## Proteins of the cytoskeleton-enriched fraction of mouse lens

Mouse lenses from wild-type and S100A4-null animals were fractionated, and the cytoskeleton-enriched material from both genotypes was analysed together. S100A4 is a calcium-binding protein that binds non-muscle myosin IIA, and it is abundant in lens fiber cells. Mice lacking it develop lens opacities late in life.

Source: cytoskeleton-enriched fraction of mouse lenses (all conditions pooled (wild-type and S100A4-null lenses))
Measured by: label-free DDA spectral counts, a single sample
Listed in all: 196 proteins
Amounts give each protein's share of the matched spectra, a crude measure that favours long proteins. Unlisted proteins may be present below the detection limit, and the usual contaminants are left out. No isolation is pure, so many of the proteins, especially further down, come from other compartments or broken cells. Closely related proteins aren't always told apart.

| gene name | protein | amount (%) | annotated in |
| --- | --- | --- | --- |
| Cryaa | Alpha-crystallin A chain | 9 | cytoplasm and nucleus |
| Sptan1 | Spectrin alpha chain, non-erythrocytic 1 | 5 | cytoplasm and cytoskeleton |
| Cryge | Gamma-crystallin E | 4.8 |  |
| Crybb3 | Beta-crystallin B3 | 3.6 |  |
| Crybb2 | Beta-crystallin B2 | 3.4 |  |
| Bfsp2 | Phakinin | 3.4 | cell membrane and cytoplasm |
| Sptbn1 | Spectrin beta chain, non-erythrocytic 1 | 3.1 | cytoplasm and cytoskeleton |
| Crygb | Gamma-crystallin B | 3 |  |
| Cryab | Alpha-crystallin B chain | 2.8 | cytoplasm and cytosol |
| Bfsp1 | Filensin | 2.7 | cell membrane and cytoplasm |
| Cryga | Gamma-crystallin A | 2.7 |  |
| Hspg2 | Basement membrane-specific heparan sulfate proteoglycan core protein | 2.6 | secreted and extracellular space |
| Vim | Vimentin | 2.4 | cytoplasm and cytoskeleton |
| Cryba1 | Beta-crystallin A1 | 2.4 |  |
| Crybb1 | Beta-crystallin B1 | 2.3 |  |
| Plec | Plectin | 2.2 | cytoplasm and cytoskeleton |
| Crygs | Gamma-crystallin S | 1.8 |  |
| Cryba4 | Beta-crystallin A4 | 1.8 |  |
| Hspa8 | Heat shock cognate 71 kDa protein | 1.7 | cytoplasm and melanosome |
| Actb | Actin, cytoplasmic 1 | 1.4 | cytoplasm and cytoskeleton |
| Gapdh | Glyceraldehyde-3-phosphate dehydrogenase | 1.2 | cytoplasm and cytosol |
| Cryba2 | Beta-crystallin A2 | 1.2 |  |
| Ank2 | Ankyrin-2 | 1.1 | cytoplasm and cytoskeleton |
| Crygc | Gamma-crystallin C | 0.8 |  |
| Fabp5 | Fatty acid-binding protein 5 | 0.79 | cytoplasm and nucleus |
| Eno1 | Alpha-enolase | 0.77 | cytoplasm and cell membrane |
| Sptb | Spectrin beta chain, erythrocytic | 0.77 | cytoplasm and cytoskeleton |
| Col4a2 | Collagen alpha-2(IV) chain | 0.71 | secreted and extracellular space |
| Pkm | Pyruvate kinase PKM | 0.69 | cytoplasm and nucleus |
| Hsp90ab1 | Heat shock protein HSP 90-beta | 0.69 | cytoplasm and melanosome |
| Gsn | Gelsolin | 0.63 | cytoplasm and cytoskeleton |
| Mip | Lens fiber major intrinsic protein | 0.62 | cell membrane and cell junction |
| Lamb1 | Laminin subunit beta-1 | 0.57 | secreted and extracellular space |
| Eef2 | Elongation factor 2 | 0.57 | cytoplasm and nucleus |
| Gdi2 | Rab GDP dissociation inhibitor beta | 0.57 | cytoplasm and membrane |
| Tuba1a | Tubulin alpha-1A chain | 0.54 | cytoplasm and cytoskeleton |
| Hspb1 | Heat shock protein beta-1 | 0.53 | cytoplasm and nucleus |
| Gja8 | Gap junction alpha-8 protein | 0.53 | cell membrane and cell junction |
| Lamc1 | Laminin subunit gamma-1 | 0.51 | secreted and extracellular space |
| Gstp1 | Glutathione S-transferase P 1 | 0.51 | cytoplasm and mitochondrion |
| Eef1a1 | Elongation factor 1-alpha 1 | 0.49 | cytoplasm and nucleus |
| Vcp | Transitional endoplasmic reticulum ATPase | 0.46 | cytoplasm and cytosol |
| Aldh1a1 | Aldehyde dehydrogenase 1A1 | 0.46 | cytoplasm and cytosol |
| Pgk1 | Phosphoglycerate kinase 1 | 0.43 | cytoplasm and cytosol |
| Arvcf | Splicing regulator ARVCF | 0.42 | cell junction and adherens junction |
| Nid1 | Nidogen-1 | 0.4 | secreted and extracellular space |
| Crygf | Gamma-crystallin F | 0.4 |  |
| Gja3 | Gap junction alpha-3 protein | 0.4 | cell membrane and cell junction |
| Uchl1 | Ubiquitin carboxyl-terminal hydrolase isozyme L1 | 0.39 | cytoplasm and endoplasmic reticulum |
| Lgsn | Lengsin | 0.37 |  |
| Synm | Synemin | 0.37 | cytoplasm and cytoskeleton |
| Palm2 | Paralemmin-2 | 0.37 |  |
| Flna | Filamin-A | 0.36 | cytoplasm and cell cortex |
| Col4a1 | Collagen alpha-1(IV) chain | 0.36 | secreted and extracellular space |
| Ctnnb1 | Catenin beta-1 | 0.34 | cytoplasm and nucleus |
| Crygd | Gamma-crystallin D | 0.34 |  |
| Cdh2 | Cadherin-2 | 0.34 | cell membrane and sarcolemma |
| Atp1a1 | Sodium/potassium-transporting ATPase subunit alpha-1 | 0.32 | cell membrane and basolateral cell membrane |
| H2bc3 | Histone H2B type 1-B | 0.31 | nucleus and chromosome |
| Hnrnpa2b1 | Heterogeneous nuclear ribonucleoproteins A2/B1 | 0.29 | nucleus and nucleoplasm |
| Lama2 | Laminin subunit alpha-2 | 0.29 | secreted and extracellular space |
| Ipo5 | Importin-5 | 0.26 | cytoplasm and nucleus |
| Hsp90aa1 | Heat shock protein HSP 90-alpha | 0.23 | nucleus and cytoplasm |
| Dync1h1 | Cytoplasmic dynein 1 heavy chain 1 | 0.23 | cytoplasm and cytoskeleton |
| Rpl5 | Large ribosomal subunit protein uL18 | 0.22 | cytoplasm and nucleus |
| Anxa2 | Annexin A2 | 0.22 | secreted and extracellular space |
| Pgam2 | Phosphoglycerate mutase 2 | 0.22 |  |
| Basp1 | Brain acid soluble protein 1 | 0.2 | cell membrane and cell projection |
| Ran | GTP-binding nuclear protein Ran | 0.2 | nucleus and cytoplasm |
| Aldoc | Fructose-bisphosphate aldolase C | 0.2 |  |
| Ezr | Ezrin | 0.2 | apical cell membrane and cell projection |
| Tpi1 | Triosephosphate isomerase | 0.2 | cytoplasm |
| Cct8 | T-complex protein 1 subunit theta | 0.2 | cytoplasm and cytoskeleton |
| Rpl3 | Large ribosomal subunit protein uL3 | 0.19 | nucleus and nucleolus |
| Ywhae | 14-3-3 protein epsilon | 0.19 | nucleus and cytoplasm |
| H4c1 | Histone H4 | 0.19 | nucleus and chromosome |
| Paics | Bifunctional phosphoribosylaminoimidazole carboxylase/phosphoribosylaminoimidazole succinocarboxamide synthetase | 0.19 |  |
| Lamb2 | Laminin subunit beta-2 | 0.19 | secreted and extracellular space |
| Grifin | Grifin | 0.19 |  |
| Tubb4b | Tubulin beta-4B chain | 0.17 | cytoplasm and cytoskeleton |
| Crygn | Gamma-crystallin N | 0.17 |  |
| Rpl4 | Large ribosomal subunit protein uL4 | 0.17 | cytoplasm |
| Rpl15 | Large ribosomal subunit protein eL15 | 0.17 | cytoplasm |
| Tubb2a | Tubulin beta-2A chain | 0.17 | cytoplasm and cytoskeleton |
| Tkt | Transketolase | 0.17 |  |
| Ywhaz | 14-3-3 protein zeta/delta | 0.17 | cytoplasm and melanosome |
| Nrcam | Neuronal cell adhesion molecule | 0.15 | cell membrane and cell projection |
| Gnas | Guanine nucleotide-binding protein G(s) subunit alpha isoforms short | 0.15 | cell membrane |
| Anxa1 | Annexin A1 | 0.15 | nucleus and cytoplasm |
| Rps27a | Ubiquitin-ribosomal protein eS31 fusion protein | 0.15 | cytoplasm and nucleus |
| Cotl1 | Coactosin-like protein | 0.15 | cytoplasm and cytoskeleton |
| Flot1 | Flotillin-1 | 0.15 | cell membrane and endosome |
| Vwa5a | von Willebrand factor A domain-containing protein 5A | 0.15 |  |
| Park7 | Parkinson disease protein 7 homolog | 0.15 | cell membrane and cytoplasm |
| Rpl23a | Large ribosomal subunit protein uL23 | 0.15 | cytoplasm and nucleus |
| Idh1 | Isocitrate dehydrogenase [NADP] cytoplasmic | 0.14 | cytoplasm and cytosol |
| Rack1 | Small ribosomal subunit protein RACK1 | 0.14 | cell membrane and cytoplasm |
| Rpsa | Small ribosomal subunit protein uS2 | 0.14 | cell membrane and cytoplasm |
| Eif4a1 | Eukaryotic initiation factor 4A-I | 0.14 | cytoplasm and perinuclear region |
| Cct4 | T-complex protein 1 subunit delta | 0.14 | cytoplasm and melanosome |
| Prdx1 | Peroxiredoxin-1 | 0.14 | cytoplasm |
| Eef1g | Elongation factor 1-gamma | 0.14 |  |
| Anxa6 | Annexin A6 | 0.14 | cytoplasm and melanosome |
| Lama1 | Laminin subunit alpha-1 | 0.14 | secreted and extracellular space |
| Pygm | Glycogen phosphorylase, muscle form | 0.14 |  |
| Rplp0 | Large ribosomal subunit protein uL10 | 0.14 | nucleus and cytoplasm |
| Rps3a | Small ribosomal subunit protein eS1 | 0.14 | cytoplasm and nucleus |
| Sorbs1 | Sorbin and SH3 domain-containing protein 1 | 0.12 | cell junction and adherens junction |
| Prdx2 | Peroxiredoxin-2 | 0.12 | cytoplasm |
| Epb41 | Protein 4.1 | 0.12 |  |
| Rps2 | Small ribosomal subunit protein uS5 | 0.12 | cytoplasm and nucleus |
| Ass1 | Argininosuccinate synthase | 0.12 | cytoplasm and cytosol |
| Cct6a | T-complex protein 1 subunit zeta | 0.12 | cytoplasm |
| Serbp1 | Plasminogen activator inhibitor 1 RNA-binding protein | 0.12 |  |
| Gss | Glutathione synthetase | 0.12 |  |
| Ywhah | 14-3-3 protein eta | 0.12 | cytoplasm |
| Ywhag | 14-3-3 protein gamma | 0.12 | cytoplasm and cytosol |
| Fn3krp | Ketosamine-3-kinase | 0.12 |  |
| Cars1 | Cysteine--tRNA ligase, cytoplasmic | 0.11 | cytoplasm |
| Cct5 | T-complex protein 1 subunit epsilon | 0.11 | cytoplasm and cytoskeleton |
| Lmna | Prelamin-A/C | 0.11 | nucleus and nucleoplasm |
| Aldoa | Fructose-bisphosphate aldolase A | 0.11 | cytoplasm and myofibril |
| Arl3 | ADP-ribosylation factor-like protein 3 | 0.11 | Golgi and cytoplasm |
| Cltc | Clathrin heavy chain 1 | 0.11 | cytoplasmic vesicle membrane and membrane |
| Nid2 | Nidogen-2 | 0.11 | secreted and extracellular space |
| Lgals3 | Galectin-3 | 0.093 | cytoplasm and nucleus |
| Cryz | Quinone oxidoreductase | 0.093 | cytoplasm |
| Metap1 | Methionine aminopeptidase 1 | 0.093 | cytoplasm |
| Ndrg1 | Protein NDRG1 | 0.093 | cytoplasm and cytosol |
| Palm | Paralemmin-1 | 0.093 | cell membrane and cell projection |
| Eif2s3x | Eukaryotic translation initiation factor 2 subunit 3, X-linked | 0.093 | cytoplasm and cytosol |
| Eprs1 | Bifunctional glutamate/proline--tRNA ligase | 0.093 | cytoplasm and cytosol |
| Rpl19 | Large ribosomal subunit protein eL19 | 0.093 | cytoplasm |
| Lama5 | Laminin subunit alpha-5 | 0.093 | secreted and extracellular space |
| Capn3 | Calpain-3 | 0.093 | cytoplasm and nucleus |
| Nme1 | Nucleoside diphosphate kinase A | 0.093 | cytoplasm and nucleus |
| Rps8 | Small ribosomal subunit protein eS8 | 0.093 | cytoplasm and membrane |
| Usp9x | Ubiquitin carboxyl-terminal hydrolase 9X | 0.093 | cytoplasm and cytosol |
| Rpl8 | Large ribosomal subunit protein uL2 | 0.077 | cytoplasm |
| Phgdh | D-3-phosphoglycerate dehydrogenase | 0.077 |  |
| Add1 | Alpha-adducin | 0.077 | cytoplasm and cytoskeleton |
| Psma2 | Proteasome subunit alpha type-2 | 0.077 | cytoplasm and nucleus |
| Clic5 | Chloride intracellular channel protein 5 | 0.077 | Golgi and cytoplasm |
| Gnai2 | Guanine nucleotide-binding protein G(i) subunit alpha-2 | 0.077 | cytoplasm and cytoskeleton |
| Kpnb1 | Importin subunit beta-1 | 0.077 | cytoplasm and nucleus |
| Myo1b | Unconventional myosin-Ib | 0.077 |  |
| Tjp1 | Tight junction protein 1 | 0.077 | cell membrane and cell junction |
| Pgm1 | Phosphoglucomutase-1 | 0.077 | cytoplasm |
| Pfn1 | Profilin-1 | 0.077 | cytoplasm and cytoskeleton |
| Pa2g4 | Proliferation-associated protein 2G4 | 0.077 | cytoplasm and nucleus |
| Dpysl2 | Dihydropyrimidinase-related protein 2 | 0.077 | cytoplasm and cytosol |
| Rps19 | Small ribosomal subunit protein eS19 | 0.077 | cytoplasm and nucleus |
| Rpl13 | Large ribosomal subunit protein eL13 | 0.077 | cytoplasm |
| Eno3 | Beta-enolase | 0.077 | cytoplasm |
| Epb41l2 | Band 4.1-like protein 2 | 0.077 | cytoplasm and cytoskeleton |
| Ube2n | Ubiquitin-conjugating enzyme E2 N | 0.077 | nucleus and cytoplasm |
| Uba1 | Ubiquitin-like modifier-activating enzyme 1 | 0.077 | cytoplasm and mitochondrion |
| Rps27 | Small ribosomal subunit protein eS27 | 0.077 | cytoplasm and nucleus |
| Pacsin3 | Protein kinase C and casein kinase II substrate protein 3 | 0.077 | cytoplasm and cell membrane |
| Rpl6 | Large ribosomal subunit protein eL6 | 0.077 | cytoplasm and cytosol |
| Pdia6 | Protein disulfide-isomerase A6 | 0.062 | endoplasmic reticulum and cell membrane |
| Ckb | Creatine kinase B-type | 0.062 | cytoplasm and cytosol |
| Rpl22 | Large ribosomal subunit protein eL22 | 0.062 | cytoplasm |
| Rpl28 | Large ribosomal subunit protein eL28 | 0.062 | cytoplasm |
| Cct3 | T-complex protein 1 subunit gamma | 0.062 | cytoplasm |
| Rps6 | Small ribosomal subunit protein eS6 | 0.062 | cytoplasm and nucleus |
| Rpl7 | Large ribosomal subunit protein uL30 | 0.062 | cytoplasm |
| Rpl30 | Large ribosomal subunit protein eL30 | 0.062 | cytoplasm |
| Npl | N-acetylneuraminate lyase | 0.062 | cytoplasm |
| Wdr1 | WD repeat-containing protein 1 | 0.062 | cytoplasm and cytoskeleton |
| Ide | Insulin-degrading enzyme | 0.062 | cytoplasm and cytosol |
| Pgd | 6-phosphogluconate dehydrogenase, decarboxylating | 0.062 | cytoplasm |
| Cct2 | T-complex protein 1 subunit beta | 0.062 | cytoplasm |
| Tcp1 | T-complex protein 1 subunit alpha | 0.062 | cytoplasm and cytosol |
| Papln | Papilin | 0.062 | secreted |
| Ldha | L-lactate dehydrogenase A chain | 0.062 | cytoplasm |
| Ablim1 | Actin-binding LIM protein 1 | 0.062 | cytoplasm and cytoskeleton |
| Cdc42 | Cell division control protein 42 homolog | 0.062 | cell membrane and midbody |
| Mdh1 | Malate dehydrogenase, cytoplasmic | 0.046 | cytoplasm and cytosol |
| Rps24 | Small ribosomal subunit protein eS24 | 0.046 | cytoplasm and nucleus |
| Hnrnpa1 | Heterogeneous nuclear ribonucleoprotein A1 | 0.046 | nucleus and cytoplasm |
| Rplp2 | Large ribosomal subunit protein P2 | 0.046 |  |
| Rpl9 | Large ribosomal subunit protein uL6 | 0.046 | cytoplasm |
| Rpl26 | Large ribosomal subunit protein uL24 | 0.046 | cytoplasm |
| Rpl11 | Large ribosomal subunit protein uL5 | 0.046 | nucleus and nucleolus |
| Nap1l1 | Nucleosome assembly protein 1-like 1 | 0.046 | nucleus and cytoplasm |
| Esd | S-formylglutathione hydrolase | 0.046 | cytoplasm and cytoplasmic vesicle |
| Impdh2 | Inosine-5'-monophosphate dehydrogenase 2 | 0.046 | cytoplasm and nucleus |
| Ggct | Gamma-glutamylcyclotransferase | 0.046 |  |
| Flot2 | Flotillin-2 | 0.046 | cell membrane and membrane |
| Eif3i | Eukaryotic translation initiation factor 3 subunit I | 0.046 | cytoplasm |
| Aqp5 | Aquaporin-5 | 0.046 | apical cell membrane and cell membrane |
| Pakap | PALM2-AKAP2 fusion protein | 0.046 | apical cell membrane |
| Actn4 | Alpha-actinin-4 | 0.046 | nucleus and cytoplasm |
| Rps14 | Small ribosomal subunit protein uS11 | 0.046 | cytoplasm and nucleus |
| Tubb5 | Tubulin beta-5 chain | 0.046 | cytoplasm and cytoskeleton |

Crystallins make up much of the list, as expected for a tissue built almost entirely of crystallin-packed fiber cells, and this fraction is enriched rather than pure. The lens-specific beaded filament proteins filensin and phakinin rank high alongside vimentin, plectin and the spectrin–ankyrin membrane skeleton. Perlecan, collagen IV, laminins and nidogen likely come from the lens capsule, a thick basement membrane.